Title: Lipid changes in Trypanosoma brucei brucei 427 bloodstream forms treated with Pathogen Box compound MMV688776

Bloodstream-form Trypanosoma brucei brucei 427 cells in culture were given 0.5 µM MMV688776 or the DMSO vehicle for five hours. The compound comes from the Pathogen Box, an open-access set of molecules active against neglected-disease pathogens. Cell extracts were profiled by reversed-phase LC-MS to look for metabolic signs of how it acts. Lipids were annotated by accurate mass.

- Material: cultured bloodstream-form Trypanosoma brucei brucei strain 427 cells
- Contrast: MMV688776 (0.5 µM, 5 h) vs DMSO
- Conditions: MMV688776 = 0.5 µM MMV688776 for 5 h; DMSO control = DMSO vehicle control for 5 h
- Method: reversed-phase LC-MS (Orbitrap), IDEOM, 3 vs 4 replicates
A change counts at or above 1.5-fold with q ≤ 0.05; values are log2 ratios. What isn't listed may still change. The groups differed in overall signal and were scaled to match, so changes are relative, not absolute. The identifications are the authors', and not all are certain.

Of 354 compounds tested, 49 were higher and 38 lower in “MMV688776” than in “DMSO control”.

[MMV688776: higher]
molecule,log2_fold_change,same_direction_in
LPE 20:2,+3.4,3/3
Linoleic acid,+3.1,3/3
PC 22:6,+3.0,3/3
LPC 22:5,+2.9,3/3
LPE 22:2,+2.9,3/3
LPC 20:2,+2.8,3/3
LPC 20:3,+2.6,3/3
LPC 22:4,+2.6,3/3
FA 20:4,+2.6,3/3
PC 18:2,+2.5,3/3
LPC 20:4,+2.5,3/3
LPE 20:1,+2.5,3/3
LPC 16:1,+2.3,3/3
DG 34:1,+2.3,3/3
LPE 22:1,+2.1,3/3
LPC 18:1,+2.0,3/3
FA 20:3,+2.0,3/3
Eicosapentaenoic acid,+2.0,3/3
N-Linoleoyl ethanolamine,+2.0,3/3
FA 22:0;O,+1.9,3/3
LPE 16:1,+1.9,3/3
LPE 22:6,+1.8,3/3
LPE 16:0,+1.7,3/3
FA 22:5,+1.6,3/3
FA 22:0,+1.6,3/3
LPE 20:3,+1.5,3/3
LPG 18:2,+1.5,3/3
FA 16:1,+1.5,3/3
LPC 22:2,+1.5,3/3
N-Eicosatrienoyl ethanolamine,+1.4,3/3
FA 18:1,+1.4,3/3
LPC 14:0,+1.4,3/3
FA 22:4,+1.3,3/3
FA 18:3,+1.3,3/3
LPE 18:2,+1.3,3/3
LPE 22:5,+1.3,3/3
LPE 22:4,+1.2,3/3
PC P-40:1,+1.2,3/3
LPE 20:4,+1.2,3/3
Sphingosine,+1.1,3/3
LPS 18:2,+0.9,3/3
LPC 20:1,+0.8,3/3
PI 34:1,+0.8,3/3
PE-Cer 16:1;O2/16:0,+0.8,3/3
PE-Cer 14:1;O2/20:0;O,+0.8,3/3
PI 18:2,+0.8,3/3
Cer 36:2;O2,+0.8,3/3
PI 36:3,+0.7,3/3
PE-NCer 14:1;O2/20:1,+0.7,3/3

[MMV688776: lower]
name,log2_fold_change,same_direction_in
PS O-34:1,-2.5,3/3
N-Palmitoyl methionine,-2.1,3/3
SM 32:2;O2,-1.7,3/3
PS O-32:0,-1.6,3/3
PS O-40:4,-1.4,3/3
SM 18:0;O2/14:1;O,-1.4,3/3
PC O-22:4,-1.4,3/3
PC O-24:0,-1.4,3/3
LPC 24:0,-1.3,3/3
PE P-32:1,-1.3,3/3
LPC 22:0,-1.3,3/3
PE-Cer 15:1;O2/20:0;O,-1.3,3/3
PC 40:10,-1.2,2/2
PS 38:2,-1.2,3/3
TG 56:10,-1.1,3/3
GD3 18:1;O2/16:0,-1.1,3/3
PC 42:11,-1.1,3/3
LPA 18:0,-1.1,3/3
7-Dehydrocholesterol,-1.0,3/3
SM 34:2;O2,-1.0,3/3
PC 22:6_22:6,-1.0,3/3
PC P-38:6,-1.0,3/3
SM with a 16:0 acyl chain,-0.9,3/3
LPC 18:2,-0.9,3/3
SM 36:0;O2,-0.9,3/3
PS 42:10,-0.9,3/3
SM 32:0;O2,-0.9,3/3
PC 42:10,-0.8,3/3
PC 44:11,-0.8,3/3
GM3 18:1;O2/16:0,-0.8,3/3
PC 34:5,-0.8,3/3
PC 40:9,-0.7,3/3
PC 42:9,-0.7,3/3
PC 36:5,-0.7,3/3
PC 34:4,-0.7,3/3
PC 44:10,-0.7,3/3
PC 30:1,-0.6,3/3
PE P-20:0,-0.6,3/3

Many lysophosphatidylcholines and lysophosphatidylethanolamines rise strongly, often with polyunsaturated 20- and 22-carbon chains. Free fatty acids (linoleic acid, FA 20:4, eicosapentaenoic acid) and DG 34:1 rise as well, which together point to phospholipid hydrolysis. Sphingomyelins, several ether-linked PC and PS species, and long-chain saturated LPC 22:0 and 24:0 fall.